Title: MXRA7 – Matrix remodeling associated 7, Sus scrofa

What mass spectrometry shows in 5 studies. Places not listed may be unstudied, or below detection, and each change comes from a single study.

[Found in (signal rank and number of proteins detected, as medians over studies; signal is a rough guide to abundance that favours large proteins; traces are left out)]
lung [rank 1300 of 4600 (1 study)]
endometrium [rank 2500 of 5100 (1 study)]
heart left ventricle [rank 2200 of 3500 (1 study)]
anterior pituitary cells [rank 4000 of 6400 (1 study)]

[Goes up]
backfat of Ningxiang barrow pigs | 240 days vs 60 days of age | 1.3x (n=3)
backfat of Ningxiang barrow pigs | 360 days vs 60 days of age | 1.5x (n=3)